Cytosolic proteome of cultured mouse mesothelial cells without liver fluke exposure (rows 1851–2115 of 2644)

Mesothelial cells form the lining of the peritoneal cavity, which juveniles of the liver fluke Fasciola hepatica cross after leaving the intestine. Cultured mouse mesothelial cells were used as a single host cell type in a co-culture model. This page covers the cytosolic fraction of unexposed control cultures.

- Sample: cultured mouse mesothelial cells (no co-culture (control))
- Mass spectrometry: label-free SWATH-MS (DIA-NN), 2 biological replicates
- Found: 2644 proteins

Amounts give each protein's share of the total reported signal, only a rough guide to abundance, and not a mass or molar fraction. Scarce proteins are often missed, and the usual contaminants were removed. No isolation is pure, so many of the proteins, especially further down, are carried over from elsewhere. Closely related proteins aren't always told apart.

rank	symbol	name	share (ppm)	seen in	usual location
1851	Wrnip1	ATPase WRNIP1	21	2/2	nucleus and cytoplasm
1852	Nop10	H/ACA ribonucleoprotein complex subunit 3	21	2/2	nucleus and nucleolus
1853	Bms1	BMS1 homolog, ribosome assembly protein (Yeast)	21	2/2	
1854	Ppp1cc	Serine/threonine-protein phosphatase PP1-gamma catalytic subunit	21	2/2	cytoplasm and nucleus
1855	Smap1	Stromal membrane-associated protein 1	21	1/2	cell membrane
1856	Rab2a	Ras-related protein Rab-2A	21	2/2	endoplasmic reticulum and melanosome
1857	Brd2	Bromodomain-containing protein 2	21	2/2	nucleus and chromosome
1858	Exosc8	Exosome complex component RRP43	21	1/2	cytoplasm and nucleus
1859	Pabpn1	Polyadenylate-binding protein 2	21	2/2	cytoplasm and nucleus
1860	Hnrnpul1	Heterogeneous nuclear ribonucleoprotein U-like protein 1	21	2/2	nucleus
1861	Dnajb11	DnaJ homolog subfamily B member 11	21	2/2	endoplasmic reticulum
1862	Smyd5	Protein-lysine N-trimethyltransferase SMYD5	21	2/2	cytoplasm
1863	Wdr48	WD repeat-containing protein 48	21	1/2	nucleus and cytoplasm
1864	Usp40	Ubiquitin carboxyl-terminal hydrolase 40	21	1/2	
1865	Arb2a	Cotranscriptional regulator ARB2A	21	2/2	nucleus and cytoplasm
1866	Smarca4	SWI/SNF-related matrix-associated actin-dependent regulator of chromatin subfamily A member 4	21	1/2	nucleus
1867	Guk1	Guanylate kinase	20	2/2	photoreceptor inner segment and cytoplasm
1868	Ctsd	Cathepsin D	20	2/2	lysosome and melanosome
1869	Eps15	Epidermal growth factor receptor substrate 15	20	2/2	cytoplasm and cell membrane
1870	Tbc1d13	TBC1 domain family member 13	20	2/2	membrane and cytoplasm
1871	Ces1d	Carboxylesterase 1D	20	2/2	endoplasmic reticulum and cytoplasm
1872	Cnot2	CCR4-NOT transcription complex subunit 2	20	1/2	cytoplasm and nucleus
1873	Plp2	Proteolipid protein 2	20	2/2	membrane
1874	Fut11	GDP-fucose protein O-fucosyltransferase 4	20	2/2	endoplasmic reticulum
1875	Ube4a	Ubiquitin conjugation factor E4 A	20	2/2	cytoplasm
1876	Nup85	Nuclear pore complex protein Nup85	20	1/2	nucleus and nuclear pore complex
1877	Pum2	Pumilio homolog 2	20	2/2	cytoplasm and cytoplasmic granule
1878	Zranb2	Zinc finger Ran-binding domain-containing protein 2	20	2/2	nucleus
1879	Tra2b	Transformer-2 protein homolog beta	20	2/2	nucleus
1880	Pxn	Paxillin	20	2/2	cytoplasm and cytoskeleton
1881	Igf2bp3	Insulin-like growth factor 2 mRNA-binding protein 3	20	2/2	nucleus and cytoplasm
1882	Uckl1	Uridine-cytidine kinase-like 1	20	2/2	cytoplasm and nucleus
1883	RO60	RNA-binding protein Ro60	20	2/2	cytoplasm
1884	Coa7	Cytochrome c oxidase assembly factor 7	20	1/2	mitochondrion
1885	Mocs2	Molybdopterin synthase sulfur carrier subunit	20	1/2	cytoplasm and cytosol
1886	Erc1	ELKS/Rab6-interacting/CAST family member 1	20	1/2	cytoplasm and cytoskeleton
1887	Dohh	Deoxyhypusine hydroxylase	20	1/2	
1888	Iah1	Isoamyl acetate-hydrolyzing esterase 1 homolog	20	1/2	
1889	Akap8	A-kinase anchor protein 8	20	2/2	nucleus and nucleolus
1890	Rasa1	Ras GTPase-activating protein 1	20	2/2	
1891	Prp4k	Serine/threonine-protein kinase PRP4 homolog	20	2/2	nucleus and chromosome
1892	Pkp1	Plakophilin-1	20	1/2	nucleus and cytoplasm
1893	Adi1	Acireductone dioxygenase	19	1/2	cytoplasm and nucleus
1894	Cdk14	Cyclin-dependent kinase 14	19	2/2	cell membrane and cytoplasm
1895	Gnpnat1	Glucosamine 6-phosphate N-acetyltransferase	19	1/2	Golgi and endosome membrane
1896	Mkln1	Muskelin	19	2/2	cytoplasm and cytosol
1897	Dctpp1	dCTP pyrophosphatase 1	19	1/2	cytoplasm and cytosol
1898	Polr2c	DNA-directed RNA polymerase II subunit RPB3	19	2/2	nucleus
1899	Hebp1	Heme-binding protein 1	19	2/2	cytoplasm
1900	Nup133	Nuclear pore complex protein Nup133	19	1/2	nucleus and nuclear pore complex
1901	Lamc1	Laminin subunit gamma-1	19	2/2	secreted and extracellular space
1902	Crkl	Crk-like protein	19	2/2	
1903	Prrc2a	Protein PRRC2A	19	2/2	cytoplasm and nucleus
1904	Zw10	Centromere/kinetochore protein zw10 homolog	19	1/2	cytoplasm and endoplasmic reticulum
1905	transcript=maker-scaffold10x_445_pilon-snap-gene-0.30-mRNA-1		19	2/2	
1906	Qtrt2	Queuine tRNA-ribosyltransferase accessory subunit 2	19	1/2	cytoplasm and mitochondrion
1907	Xrn1	5'-3' exoribonuclease 1	19	2/2	cytoplasm
1908	Chchd3	MICOS complex subunit Mic19	19	1/2	mitochondrion and cytoplasm
1909	Osbpl9	Oxysterol-binding protein-related protein 9	18	2/2	late endosome membrane and Golgi
1910	Atp6v1g1	V-type proton ATPase subunit G 1	18	1/2	apical cell membrane
1911	Ces1	Liver carboxylesterase 1	18	2/2	endoplasmic reticulum and cytoplasm
1912	DSCC1	Sister chromatid cohesion protein DCC1	18	1/2	nucleus
1913	Gla	Alpha-galactosidase A	18	1/2	lysosome
1914	Rbms1	RNA-binding motif, single-stranded-interacting protein 1	18	2/2	nucleus
1915	Exosc1	Exosome complex component CSL4	18	1/2	nucleus and nucleolus
1916	Zwilch	Protein zwilch homolog	18	2/2	chromosome and centromere
1917	Hadh	Hydroxyacyl-coenzyme A dehydrogenase, mitochondrial	18	1/2	mitochondrion and nucleus
1918	Nit2	Omega-amidase NIT2	18	2/2	cytoplasm
1919	Snupn	Snurportin-1	18	1/2	nucleus and cytoplasm
1920	Nt5c2	Cytosolic purine 5'-nucleotidase	18	1/2	cytoplasm and cytosol
1921	Arhgap18	Rho GTPase-activating protein 18	18	2/2	cytoplasm
1922	Rin2	Ras and Rab interactor 2	18	2/2	cytoplasm
1923	Cwc15	Spliceosome-associated protein CWC15 homolog	18	2/2	nucleus
1924	Ppp1r18	Phostensin	18	2/2	cytoplasm and cytoskeleton
1925	Ptk2	Focal adhesion kinase 1	18	2/2	cell junction and focal adhesion
1926	Chmp5	Charged multivesicular body protein 5	18	2/2	cytoplasm and cytosol
1927	Pdcl	Phosducin-like protein	18	1/2	cell projection and cilium
1928	Pals1	Protein PALS1	18	1/2	Golgi and cell membrane
1929	Trappc5	Trafficking protein particle complex subunit 5	18	1/2	Golgi and endoplasmic reticulum
1930	Nup160	Nuclear pore complex protein Nup160	18	1/2	nucleus and nuclear pore complex
1931	Fam98a	Protein FAM98A	18	2/2	
1932	Selenof	Selenoprotein F	18	1/2	endoplasmic reticulum
1933	Nudcd3	NudC domain-containing protein 3	18	1/2	
1934	Katna1	Katanin p60 ATPase-containing subunit A1	18	2/2	cytoplasm and midbody
1935	Rps6kb1	Ribosomal protein S6 kinase beta-1	18	2/2	cytoplasm and synapse
1936	Tkfc	Triokinase/FMN cyclase	18	2/2	
1937	Gusb	Beta-glucuronidase	18	1/2	lysosome and endoplasmic reticulum
1938	Spg21	Maspardin	18	1/2	cytoplasm
1939	Pnpt1	Polyribonucleotide nucleotidyltransferase 1, mitochondrial	17	1/2	cytoplasm and mitochondrion
1940	Gar1	H/ACA ribonucleoprotein complex subunit 1	17	1/2	nucleus and nucleolus
1941	Ppfibp1	Liprin-beta-1	17	1/2	cytoplasm and cell cortex
1942	Spryd4	SPRY domain-containing protein 4	17	1/2	
1943	Acot5	Acyl-coenzyme A thioesterase 5	17	1/2	peroxisome
1944	Sdhb	Succinate dehydrogenase [ubiquinone] iron-sulfur subunit, mitochondrial	17	1/2	mitochondrion
1945	Hsd17b4	Peroxisomal multifunctional enzyme type 2	17	1/2	peroxisome
1946	Arfgef1	Brefeldin A-inhibited guanine nucleotide-exchange protein 1	17	1/2	cytoplasm and perinuclear region
1947	Apoo	MICOS complex subunit Mic26	17	1/2	mitochondrion and endoplasmic reticulum
1948	Pelp1	Proline-, glutamic acid- and leucine-rich protein 1	17	1/2	nucleus and nucleolus
1949	Ripk1	Receptor-interacting serine/threonine-protein kinase 1	17	1/2	cytoplasm and cell membrane
1950	Mtx2	Metaxin-2	17	1/2	mitochondrion
1951	Lysmd2	LysM and putative peptidoglycan-binding domain-containing protein 2	17	2/2	
1952	Dpysl4	Dihydropyrimidinase-related protein 4	17	2/2	cytoplasm
1953	Gtf2b	Transcription initiation factor IIB	17	1/2	nucleus and chromosome
1954	Rabgap1	Rab GTPase-activating protein 1	17	2/2	cytoplasm and cytosol
1955	Hacl1	2-hydroxyacyl-CoA lyase 1	17	1/2	peroxisome
1956	Ythdf1	YTH domain-containing family protein 1	17	1/2	cytoplasm and p-body
1957	Hspa13	Heat shock 70 kDa protein 13	17	1/2	microsome and endoplasmic reticulum
1958	Srsf4	Serine/arginine-rich splicing factor 4	17	1/2	nucleus
1959	Snrpa	U1 small nuclear ribonucleoprotein A	17	2/2	nucleus
1960	Polr1d	DNA-directed RNA polymerases I and III subunit RPAC2	17	2/2	nucleus and nucleolus
1961	Katnb1	Katanin p80 WD40 repeat-containing subunit B1	17	1/2	cytoplasm and cytoskeleton
1962	Nrbp1	Nuclear receptor-binding protein	17	2/2	cytoplasm and cell cortex
1963	Ltn1	E3 ubiquitin-protein ligase listerin	17	1/2	cytoplasm and cytosol
1964	Carhsp1	Calcium-regulated heat stable protein 1	17	2/2	cytoplasm and p-body
1965	Sec23a	Protein transport protein Sec23A	17	2/2	cytoplasmic vesicle and copii-coated vesicle membrane
1966	Gpatch11	G patch domain-containing protein 11	17	2/2	chromosome and centromere
1967	Dtd2	D-aminoacyl-tRNA deacylase 2	17	1/2	cytoplasm
1968	Rwdd4	RWD domain-containing protein 4	17	2/2	
1969	Wdr5	WD repeat-containing protein 5	17	1/2	nucleus
1970	Myof	Myoferlin	17	1/2	cell membrane and nucleus
1971	Vps28	Vacuolar protein sorting-associated protein 28 homolog	16	2/2	cell membrane and late endosome membrane
1972	Chaf1b	Chromatin assembly factor 1 subunit B	16	1/2	nucleus and cytoplasm
1973	Mta3	Metastasis-associated protein MTA3	16	1/2	nucleus and cytoplasm
1974	Ap3s1	AP-3 complex subunit sigma-1	16	2/2	Golgi and cytoplasmic vesicle membrane
1975	Arfip1	Arfaptin-1	16	1/2	Golgi
1976	Gigyf2	GRB10-interacting GYF protein 2	16	1/2	
1977	Paf1	RNA polymerase II-associated factor 1 homolog	16	1/2	nucleus
1978	Arl8b	ADP-ribosylation factor-like protein 8B	16	1/2	late endosome membrane and lysosome
1979	Hacd3	Very-long-chain (3R)-3-hydroxyacyl-CoA dehydratase 3	16	1/2	endoplasmic reticulum
1980	Hsd17b10	3-hydroxyacyl-CoA dehydrogenase type-2	16	1/2	mitochondrion
1981	Mcrip1	Mapk-regulated corepressor-interacting protein 1	16	2/2	nucleus and cytoplasm
1982	Cyp51a1	Lanosterol 14-alpha demethylase	16	1/2	endoplasmic reticulum and microsome membrane
1983	Carmil1	F-actin-uncapping protein LRRC16A	16	2/2	cytoplasm and cytoskeleton
1984	Decr2	Peroxisomal 2,4-dienoyl-CoA reductase [(3E)-enoyl-CoA-producing]	16	1/2	peroxisome
1985	Tra2a	Transformer-2 protein homolog alpha	16	2/2	nucleus
1986	Fahd1	Oxaloacetate tautomerase FAHD1, mitochondrial	16	1/2	mitochondrion and cytoplasm
1987	Hsd17b12	Very-long-chain 3-oxoacyl-CoA reductase	16	1/2	endoplasmic reticulum
1988	Gnl2	Nucleolar GTP-binding protein 2	16	1/2	nucleus and nucleolus
1989	Cyth2/Cyth1	Cytohesin-2	16	1/2	cell membrane and cytoplasm
1990	Bud31	Protein BUD31 homolog	16	2/2	nucleus
1991	Utp25	U3 small nucleolar RNA-associated protein 25 homolog	16	1/2	nucleus and nucleolus
1992	Arl6ip5	PRA1 family protein 3	16	1/2	endoplasmic reticulum and cell membrane
1993	Golga3	Golgin subfamily A member 3	16	2/2	cytoplasm and Golgi
1994	Add2	Beta-adducin	16	1/2	cytoplasm and cytoskeleton
1995	Ap1s1	AP-1 complex subunit sigma-1A	16	1/2	Golgi and cytoplasmic vesicle membrane
1996	Ddx27	Probable ATP-dependent RNA helicase DDX27	16	2/2	nucleus and nucleolus
1997	Washc4	WASH complex subunit 4	16	2/2	early endosome
1998	Cwc27	Spliceosome-associated protein CWC27 homolog	16	2/2	nucleus
1999	Rida	2-iminobutanoate/2-iminopropanoate deaminase	15	2/2	cytoplasm and nucleus
2000	Noc4l	Nucleolar complex protein 4 homolog	15	2/2	nucleus and nucleolus
2001	Eea1	Early endosome antigen 1	15	1/2	cytoplasm and early endosome membrane
2002	Dus2	tRNA-dihydrouridine(20) synthase [NAD(P)+]-like	15	1/2	cytoplasm and endoplasmic reticulum
2003	Hspa2	Heat shock-related 70 kDa protein 2	15	1/2	cytoplasm and cytoskeleton
2004	Hmbs	Porphobilinogen deaminase	15	2/2	cytoplasm and cytosol
2005	Dph5	Diphthine methyl ester synthase	15	1/2	
2006	Clp1	Polyribonucleotide 5'-hydroxyl-kinase Clp1	15	2/2	nucleus
2007	Strn3	Striatin-3	15	1/2	cytoplasm and membrane
2008	Scfd1	Sec1 family domain-containing protein 1	15	2/2	cytoplasm and endoplasmic reticulum
2009	Edem3	ER degradation-enhancing alpha-mannosidase-like protein 3	15	1/2	endoplasmic reticulum
2010	Wbp11	WW domain-binding protein 11	15	1/2	nucleus and cytoplasm
2011	Smu1	WD40 repeat-containing protein SMU1	15	1/2	cytoplasm and nucleus
2012	Pole3	DNA polymerase epsilon subunit 3	15	1/2	nucleus
2013	Dctn6	Dynactin subunit 6	15	1/2	cytoplasm and cytoskeleton
2014	Ftsj3	pre-rRNA 2'-O-ribose RNA methyltransferase FTSJ3	15	1/2	nucleus and nucleolus
2015	Gmppb	Mannose-1-phosphate guanylyltransferase catalytic subunit beta	15	1/2	cytoplasm
2016	Wdr82	WD repeat-containing protein 82	15	2/2	nucleus and chromosome
2017	Dbn1	Drebrin	15	1/2	cytoplasm and cell projection
2018	Grk2	Beta-adrenergic receptor kinase 1	15	1/2	cytoplasm and cell membrane
2019	Ptp4a1	Protein tyrosine phosphatase type IVA 1	15	1/2	cell membrane and early endosome
2020	Bysl	Bystin	15	1/2	cytoplasm and nucleus
2021	Sik3	Serine/threonine-protein kinase SIK3	15	1/2	cytoplasm
2022	Osbpl11	Oxysterol-binding protein-related protein 11	15	2/2	late endosome membrane and Golgi
2023	Crtap	Cartilage-associated protein	15	1/2	secreted and extracellular space
2024	Plekha5	Pleckstrin homology domain containing, family A member 5	15	1/2	
2025	Dcaf7	DDB1- and CUL4-associated factor 7	15	1/2	cytoplasm and nucleus
2026	Spr	Sepiapterin reductase	15	1/2	cytoplasm
2027	Phldb1	Pleckstrin homology-like domain family B member 1	15	1/2	
2028	Derl1	Derlin-1	15	1/2	endoplasmic reticulum
2029	Exosc9	Exosome complex component RRP45	15	1/2	cytoplasm and nucleus
2030	Nelfb	Negative elongation factor B	15	2/2	nucleus
2031	Pfdn4	Prefoldin subunit 4	15	2/2	
2032	Acbd6	Acyl-CoA-binding domain-containing protein 6	15	1/2	cytoplasm and nucleus
2033	Nid1	Nidogen-1	15	1/2	secreted and extracellular space
2034	Otud6b	Deubiquitinase OTUD6B	14	1/2	
2035	Khdc4	KH homology domain-containing protein 4	14	1/2	nucleus and cytoplasm
2036	Tbc1d8b	TBC1 domain family member 8B	14	1/2	cytoplasm and cytosol
2037	Sirt5	NAD-dependent protein deacylase sirtuin-5, mitochondrial	14	2/2	mitochondrion and cytoplasm
2038	Cpsf2	Cleavage and polyadenylation specificity factor subunit 2	14	1/2	nucleus
2039	Timeless	Protein timeless homolog	14	1/2	nucleus and chromosome
2040	Eef1akmt4-Ece2/Eef1akmt4	EEF1AKMT4-ECE2 readthrough transcript protein	14	1/2	Golgi and cytoplasmic vesicle
2041	Parp1	Poly [ADP-ribose] polymerase 1	14	1/2	chromosome and nucleus
2042	Tcea1	Transcription elongation factor A protein 1	14	1/2	nucleus
2043	Dab2	Disabled homolog 2	14	1/2	cytoplasmic vesicle and clathrin-coated vesicle membrane
2044	Sod2	Superoxide dismutase [Mn], mitochondrial	14	1/2	mitochondrion
2045	Cand2	Cullin-associated NEDD8-dissociated protein 2	14	2/2	nucleus
2046	Dnttip2	Deoxynucleotidyltransferase terminal-interacting protein 2	14	1/2	nucleus and nucleolus
2047	Kif2c	Kinesin-like protein KIF2C	14	2/2	cytoplasm and cytoskeleton
2048	Clu	Clusterin	14	1/2	secreted and nucleus
2049	Frk	Tyrosine-protein kinase FRK	14	1/2	cytoplasm and nucleus
2050	Mvk	Mevalonate kinase	14	1/2	cytoplasm and peroxisome
2051	Vapa	Vesicle-associated membrane protein-associated protein A	14	1/2	endoplasmic reticulum and cell membrane
2052	Pdcd2	Programmed cell death protein 2	14	1/2	nucleus
2053	Clasp2	CLIP-associating protein 2	14	2/2	cytoplasm and cytoskeleton
2054	Cdc5l	Cell division cycle 5-like protein	14	1/2	nucleus and cytoplasm
2055	Acin1	Apoptotic chromatin condensation inducer in the nucleus	14	1/2	nucleus and nucleoplasm
2056	Hsdl2	Hydroxysteroid dehydrogenase-like protein 2	14	2/2	peroxisome and mitochondrion
2057	Bpnt1	3'(2'),5'-bisphosphate nucleotidase 1	14	1/2	
2058	Elp6	Elongator complex protein 6	14	1/2	cytoplasm and nucleus
2059	Tbcc	Tubulin-specific chaperone C	14	1/2	cytoplasm
2060	Myo1e	Unconventional myosin-Ie	14	1/2	cytoplasm and cell junction
2061	Smarca5	SWI/SNF-related matrix-associated actin-dependent regulator of chromatin subfamily A member 5	14	1/2	nucleus and chromosome
2062	Aco1	Cytoplasmic aconitate hydratase	14	2/2	cytoplasm and cytosol
2063	Dcakd	Dephospho-CoA kinase domain-containing protein	14	1/2	
2064	Smarce1	SWI/SNF-related matrix-associated actin-dependent regulator of chromatin subfamily E member 1	14	1/2	nucleus
2065	Arf6	ADP-ribosylation factor 6	14	1/2	cytoplasm and cytosol
2066	Gns	N-acetylglucosamine-6-sulfatase	13	1/2	lysosome
2067	Sbf1	Myotubularin-related protein 5	13	1/2	cytoplasm and perinuclear region
2068	Trmt61a	tRNA (adenine(58)-N(1))-methyltransferase catalytic subunit TRMT61A	13	1/2	nucleus
2069	Kif3c/Kif3b	Kinesin-like protein KIF3C	13	1/2	cytoplasm and cytoskeleton
2070	Cul4a	Cullin-4A	13	1/2	
2071	Abhd5	1-acylglycerol-3-phosphate O-acyltransferase ABHD5	13	1/2	cytoplasm and lipid droplet
2072	Ces1b	Carboxylic ester hydrolase	13	1/2	
2073	Ngdn	Neuroguidin	13	1/2	nucleus and nucleolus
2074	Stub1	E3 ubiquitin-protein ligase CHIP	13	1/2	cytoplasm and nucleus
2075	Dusp3	Dual specificity protein phosphatase 3	13	1/2	nucleus and cytoplasm
2076	Cwf19l2	CWF19-like protein 2	13	1/2	
2077	Rpap1	RNA polymerase II-associated protein 1	13	1/2	nucleus
2078	Dnajb1	DnaJ homolog subfamily B member 1	13	1/2	cytoplasm and nucleus
2079	Pus1	Pseudouridylate synthase 1 homolog	13	1/2	nucleus and cytoplasm
2080	Tbc1d23	TBC1 domain family member 23	13	1/2	Golgi and cytoplasmic vesicle
2081	Mtmr2	Phosphatidylinositol-3,5-bisphosphate 3-phosphatase MTMR2	13	2/2	cytoplasm and early endosome membrane
2082	Dpp7	Dipeptidyl peptidase 2	13	1/2	lysosome and cytoplasmic vesicle
2083	Fkbp14	Peptidyl-prolyl cis-trans isomerase FKBP14	13	1/2	endoplasmic reticulum
2084	Mepce	7SK snRNA methylphosphate capping enzyme	13	1/2	nucleus
2085	Ppp3r1	Calcineurin subunit B type 1	13	1/2	cytoplasm and cytosol
2086	Anapc5	Anaphase-promoting complex subunit 5	13	1/2	nucleus and cytoplasm
2087	Prkacb	cAMP-dependent protein kinase catalytic subunit beta	13	1/2	cytoplasm and cell membrane
2088	Skic3	Superkiller complex protein 3	13	1/2	cytoplasm and nucleus
2089	Rfc4	Replication factor C subunit 4	13	1/2	nucleus
2090	Eipr1	EARP and GARP complex-interacting protein 1	13	1/2	Golgi
2091	Scrib	Protein scribble homolog	13	1/2	cell membrane and cell junction
2092	Cdk7	Cyclin-dependent kinase 7	13	2/2	nucleus and cytoplasm
2093	Vps13c	Intermembrane lipid transfer protein VPS13C	13	1/2	mitochondrion and lipid droplet
2094	Ogfr	Opioid growth factor receptor	13	1/2	cytoplasm and nucleus
2095	Map3k4	Mitogen-activated protein kinase kinase kinase 4	13	1/2	cytoplasm and perinuclear region
2096	Exoc2	Exocyst complex component 2	13	1/2	midbody and midbody ring
2097	Dcun1d1	DCN1-like protein 1	13	1/2	nucleus and cytoplasm
2098	Snx18	Sorting nexin-18	13	1/2	endomembrane system and endosome membrane
2099	Sec24d	SEC24 homolog D, COPII coat complex component	12	2/2	
2100	Mat2b	Methionine adenosyltransferase 2 subunit beta	12	1/2	
2101	Psmd10	26S proteasome non-ATPase regulatory subunit 10	12	1/2	cytoplasm and nucleus
2102	Lypla1	Acyl-protein thioesterase 1	12	1/2	cytoplasm and cell membrane
2103	Ckap5	Cytoskeleton-associated protein 5	12	2/2	cytoplasm and cytoskeleton
2104	Trmt5	tRNA (guanine(37)-N(1))-methyltransferase	12	1/2	mitochondrion and nucleus
2105	Klc1	Kinesin light chain 1	12	2/2	cell projection and growth cone
2106	Nek9	Serine/threonine-protein kinase Nek9	12	2/2	cytoplasm and nucleus
2107	Vps18	Vacuolar protein sorting-associated protein 18 homolog	12	1/2	late endosome membrane and lysosome
2108	Acox1	Peroxisomal acyl-coenzyme A oxidase 1	12	1/2	peroxisome
2109	Ocrl	Inositol polyphosphate 5-phosphatase OCRL	12	2/2	cytoplasmic vesicle and phagosome membrane
2110	Sf3b5	Splicing factor 3B subunit 5	12	1/2	nucleus
2111	Plod2	Procollagen-lysine,2-oxoglutarate 5-dioxygenase 2	12	1/2	rough endoplasmic reticulum membrane
2112	Acadvl	Very long-chain specific acyl-CoA dehydrogenase, mitochondrial	12	1/2	mitochondrion
2113	Pik3r4	Phosphoinositide 3-kinase regulatory subunit 4	12	1/2	late endosome and cytoplasmic vesicle
2114	Babam1	BRISC and BRCA1-A complex member 1	12	1/2	cytoplasm and nucleus
2115	Vps35l	VPS35 endosomal protein-sorting factor-like	12	1/2	membrane and endosome